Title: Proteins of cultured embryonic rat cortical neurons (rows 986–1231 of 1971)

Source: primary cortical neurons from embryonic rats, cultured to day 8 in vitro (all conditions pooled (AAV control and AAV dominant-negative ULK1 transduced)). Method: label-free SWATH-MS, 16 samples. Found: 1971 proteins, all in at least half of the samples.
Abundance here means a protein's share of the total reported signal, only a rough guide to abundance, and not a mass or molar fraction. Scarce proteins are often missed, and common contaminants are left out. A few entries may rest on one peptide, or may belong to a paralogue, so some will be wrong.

Tars: 0.015%; Eif4e: 0.015%; Fam171a2: 0.015%; Txnrd1: 0.015%; Fam49a: 0.015%; Aldh5a1: 0.015%; Asns: 0.015%; Calu: 0.015%; Hnrnpdl: 0.015%; Ube2o: 0.015%; Hspa4l: 0.015%; Aldh4a1: 0.015%; Zfp428: 0.015%; Cd47: 0.015%; Map2k2: 0.015%; Sccpdh: 0.015%; Acsl3: 0.015%; Rbm14: 0.015%; Rab4a: 0.015%; Dbnl: 0.015%; Eloc: 0.014%; Rpl27: 0.014%; U2af2: 0.014%; Camsap3: 0.014%; Csk: 0.014%; Tomm34: 0.014%; LOC103693430: 0.014%; Ppt1: 0.014%; Sec61a1: 0.014%.
Septin2: 0.014%; Nlgn3: 0.014%; Gnai3: 0.014%; Ube2d2: 0.014%; Tbc1d24: 0.014%; Rpl8: 0.014%; Bin1: 0.014%; Efnb3: 0.014%; Dnajb11: 0.014%; Hint1: 0.014%; Lman2: 0.014%; Sod2: 0.014%; Gria2: 0.014%; Gpm6b: 0.014%; Atp6v1c1: 0.014%; Cisd2: 0.014%; Ufc1: 0.014%; Atp5mg: 0.014%; Pc: 0.013%; Aimp2: 0.013%; Plxna4: 0.013%; Ndufa7: 0.013%; Ddx19a: 0.013%; Kif21b: 0.013%; Ranbp3: 0.013%; Dcps: 0.013%; Map4k4: 0.013%; Bcat1: 0.013%; Sec24c: 0.013%.
Eif3i: 0.013%; Ubfd1: 0.013%; Rnmt: 0.013%; Aprt: 0.013%; Stt3b: 0.013%; Ddx46: 0.013%; Lonp1: 0.013%; Diras2: 0.013%; Atcay: 0.013%; Psmb3: 0.013%; Grb2: 0.013%; Nudt21: 0.013%; Ttyh3: 0.013%; Ndufa11: 0.013%; Rab21: 0.013%; Vbp1: 0.012%; G6pdx: 0.012%; Purb: 0.012%; Pfdn4: 0.012%; Itsn1: 0.012%; RGD1307235: 0.012%; Nploc4: 0.012%; Dnaja2: 0.012%; Rbm39: 0.012%; Ewsr1: 0.012%; Ap3d1: 0.012%; Rdh11: 0.012%; Wdr47: 0.012%; Pbdc1: 0.012%.
Ndufa5: 0.012%; LOC100909481: 0.012%; Twf2: 0.012%; Eif4g3: 0.012%; Cops6: 0.012%; Sec61a2: 0.012%; Mtdh: 0.012%; Atp2b2: 0.012%; Nmt2: 0.012%; Dcakd: 0.012%; Adrbk1: 0.012%; LOC100361854: 0.012%; Atp5if1: 0.012%; Stmn3: 0.012%; Rpl18: 0.012%; Plcb1: 0.012%; Uchl3: 0.012%; Cep170b: 0.012%; Prmt5: 0.012%; Ndrg3: 0.011%; Ankfy1: 0.011%; Etfa: 0.011%; Brox: 0.011%; LOC100911365: 0.011%; Src: 0.011%; Ostc: 0.011%; Mt-nd1: 0.011%; Acaa1a: 0.011%; Plbd2: 0.011%.
Dnm3: 0.011%; Eml4: 0.011%; Syn3: 0.011%; Pdxk: 0.011%; Gnas: 0.011%; Tmem35a: 0.011%; Srsf11: 0.011%; Pgrmc2: 0.011%; Rab6a: 0.011%; Ube2d1: 0.011%; Snrpep2: 0.011%; Srgap3: 0.011%; Csnk2b: 0.011%; LOC103690005: 0.011%; Upf1: 0.011%; Efhd2: 0.011%; Stk25: 0.011%; Golt1b: 0.011%; Celf1: 0.011%; Ppp1cc: 0.011%; Snx6: 0.011%; Nop58: 0.011%; Adap1: 0.011%; Farsa: 0.011%; Lman1: 0.011%; Emc2: 0.011%; LOC103694869: 0.011%; Snrnp200: 0.011%; Snu13: 0.011%.
Atl1: 0.011%; Ndufb6: 0.011%; LOC100912059: 0.011%; LOC100912599: 0.011%; Alcam: 0.011%; Trim3: 0.011%; Idh3g: 0.011%; LOC686074: 0.011%; Aldh6a1: 0.011%; Ctps2: 0.01%; Rbbp4: 0.01%; Mien1: 0.01%; Dlg2: 0.01%; Ndufa2: 0.01%; Ykt6: 0.01%; Mal2: 0.01%; H1-5: 0.01%; Clint1: 0.01%; Hcfc1: 0.01%; Abracl: 0.01%; Capns1: 0.01%; Arl6ip1: 0.01%; Stoml2: 0.01%; Prosc: 0.01%; Msra: 0.01%; Rpl12: 0.01%; Mapk8: 0.01%; Magohb: 0.01%; Rtcd1: 0.01%.
Cops8: 0.01%; Galk1: 0.01%; Tcea1: 0.01%; Cox6c2: 0.01%; Echs1: 0.01%; Apba1: 0.0099%; Cse1l: 0.0099%; Ppp1r21: 0.0099%; Tagln3: 0.0099%; Scamp3: 0.0099%; Ssr4: 0.0099%; Sirt5: 0.0099%; Gorasp2: 0.0099%; Uqcrb: 0.0099%; Bzw1: 0.0099%; Tollip: 0.0098%; Eef1e1: 0.0098%; Ipo4: 0.0098%; Rps5: 0.0098%; Snx27: 0.0098%; Brk1: 0.0097%; Fsd1l: 0.0097%; Pdlim5: 0.0097%; Git1: 0.0097%; Pcyt1a: 0.0097%; Gapvd1: 0.0096%; Gls: 0.0096%; RGD1559962: 0.0096%; Tpd52l2: 0.0096%.
Snrpa: 0.0096%; Prkar1b: 0.0095%; Farp1: 0.0095%; Srsf1: 0.0095%; Nedd4l: 0.0095%; Wdr37: 0.0094%; Rrbp1: 0.0094%; Negr1: 0.0094%; Ndufb4: 0.0094%; Yif1b: 0.0093%; Otud6b: 0.0093%; P11517 (Hemoglobin subunit beta-2): 0.0093%; Gucy1b1: 0.0092%; Adprh: 0.0092%; Ckap5: 0.0092%; Hnrnpf: 0.0092%; Tpm4: 0.0092%; Aip: 0.0091%; Rbm25l1: 0.0091%; Pepd: 0.0091%; Ehd1: 0.009%; Cnp: 0.009%; Txnl1: 0.009%; Txndc12: 0.009%; Pfdn5: 0.009%; Atp5mf: 0.009%; LOC100910255: 0.009%; Kif5b: 0.009%; Prpf8: 0.009%.
Smarca4: 0.0089%; Vps52: 0.0089%; Nrd1: 0.0089%; Arhgap35: 0.0089%; Lcmt1: 0.0089%; Nav1: 0.0089%; Sirt2: 0.0089%; Uqcrq: 0.0089%; Nipsnap3b: 0.0089%; Tmem254: 0.0088%; LOC100909464: 0.0088%; Pdhx: 0.0088%; Dpp7: 0.0088%; Rbm8a: 0.0088%.